Title: Sus scrofa NBN – Nibrin

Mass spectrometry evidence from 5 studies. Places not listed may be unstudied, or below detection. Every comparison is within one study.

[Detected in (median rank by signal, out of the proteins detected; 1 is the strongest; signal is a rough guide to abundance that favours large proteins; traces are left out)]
- granulosa cells [no. 1700 of 3100 (1 study)]
- pancreas [no. 3300 of 6500 (2 studies, 3100 to 3400)]
- pancreatic ductal organoids [no. 4600 of 8300 (1 study)]
- pituitary gland [no. 4300 of 6400 (1 study)]